## Proteins bound to cellular double-stranded RNA captured by the K1 anti-dsRNA antibody from human HEK293T cell lysate

The K1 monoclonal antibody recognises double-stranded RNA stretches of about 40 base pairs or longer regardless of sequence. In the cell such duplexes arise from structured ribosomal and mitochondrial RNAs, inverted repeat elements and viral replication. HEK293T cell lysate was immunoprecipitated with K1-coated beads, and the bound proteins were compared with those from control beads to find proteins that bind endogenous dsRNA.

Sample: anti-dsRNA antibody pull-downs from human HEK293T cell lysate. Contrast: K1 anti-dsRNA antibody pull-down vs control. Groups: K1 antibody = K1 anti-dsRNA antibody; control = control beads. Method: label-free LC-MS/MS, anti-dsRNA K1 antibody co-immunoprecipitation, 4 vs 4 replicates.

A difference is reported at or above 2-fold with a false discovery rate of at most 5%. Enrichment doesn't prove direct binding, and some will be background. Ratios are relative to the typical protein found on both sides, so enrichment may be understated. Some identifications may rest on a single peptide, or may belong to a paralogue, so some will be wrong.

Of 2478 proteins tested, 38 were enriched.

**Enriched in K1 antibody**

| Gene name | Protein name | Factor | Consistent replicates |
| --- | --- | --- | --- |
| GNL2 | Nucleolar GTP-binding protein 2 | 14× | 4/4 |
| ATXN2 | Ataxin-2 | 12× | 4/4 |
| SND1 | Staphylococcal nuclease domain-containing protein 1 | 11× | 4/4 |
| NAT10 | RNA cytidine acetyltransferase | 10× | 4/4 |
| PES1 | Pescadillo homolog | 9.7× | 4/4 |
| PUM1 | Pumilio homolog 1 | 8.7× | 4/4 |
| RRP9 | U3 small nucleolar RNA-interacting protein 2 | 8.2× | 4/4 |
| SKIC2 | Superkiller complex protein 2 | 8.1× | 4/4 |
| NOP16 | Nucleolar protein 16 | 7.8× | 4/4 |
| HERC5 | E3 ISG15--protein ligase HERC5 | 7.2× | 4/4 |
| NOP53 | Ribosome biogenesis protein NOP53 | 7× | 4/4 |
| EIF2AK2 | Interferon-induced, double-stranded RNA-activated protein kinase | 6.6× | 4/4 |
| FAM120A | Constitutive coactivator of PPAR-gamma-like protein 1 | 6.5× | 4/4 |
| GTPBP4 | GTP-binding protein 4 | 6.3× | 4/4 |
| LARP4B | La-related protein 4B | 6× | 4/4 |
| ZNF346 | Zinc finger protein 346 | 5.3× | 4/4 |
| NOC3L | Nucleolar complex protein 3 homolog | 5.2× | 4/4 |
| STAU2 | Double-stranded RNA-binding protein Staufen homolog 2 | 5.1× | 4/4 |
| PURB | Transcriptional regulator protein Pur-beta | 4.5× | 4/4 |
| RRS1 | Ribosome biogenesis regulatory protein homolog | 4.5× | 4/4 |
| PRKRA | Interferon-inducible double-stranded RNA-dependent protein kinase activator A | 4.4× | 4/4 |
| TBL3 | Transducin beta-like protein 3 | 4.1× | 4/4 |
| KPNA2 | Importin subunit alpha-1 | 3.6× | 4/4 |
| HNRNPR | Heterogeneous nuclear ribonucleoprotein R | 3.5× | 4/4 |
| PTBP3 | Polypyrimidine tract-binding protein 3 | 3× | 4/4 |
| STRBP | Spermatid perinuclear RNA-binding protein | 2.9× | 4/4 |
| L1RE1 | LINE-1 retrotransposable element ORF1 protein | 2.7× | 4/4 |
| RPS24 | Small ribosomal subunit protein eS24 | 2.6× | 4/4 |
| NCBP1 | Nuclear cap-binding protein subunit 1 | 2.6× | 4/4 |
| GNL3 | Guanine nucleotide-binding protein-like 3 | 2.5× | 4/4 |
| STAU1 | Double-stranded RNA-binding protein Staufen homolog 1 | 2.2× | 4/4 |
| LARP1 | La-related protein 1 | 2.1× | 4/4 |
| ADAR | Double-stranded RNA-specific adenosine deaminase | 2.1× | 4/4 |
| RPS23 | Small ribosomal subunit protein uS12 | 2.1× | 4/4 |
| PURA | Transcriptional activator protein Pur-alpha | 2× | 4/4 |

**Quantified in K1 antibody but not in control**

| Gene name | Protein | Replicates detected |
| --- | --- | --- |
| NLE1 | Notchless protein homolog 1 | 4/4 |
| NOC2L | Nucleolar complex protein 2 homolog | 4/4 |
| YTHDF1 | YTH domain-containing family protein 1 | 4/4 |

Classic dsRNA sensors and binders are enriched with the antibody, including the kinase PKR (EIF2AK2), its activator PRKRA, Staufen-2 and STRBP, along with the interferon-induced ligase HERC5. Many of the other enriched proteins are nucleolar ribosome-biogenesis factors such as GNL2, PES1, NOP16 and RRP9, consistent with structured pre-rRNA making up much of the captured dsRNA. The LINE-1 ORF1 protein also co-purifies, in line with retrotransposon transcripts as a source of cellular duplexes.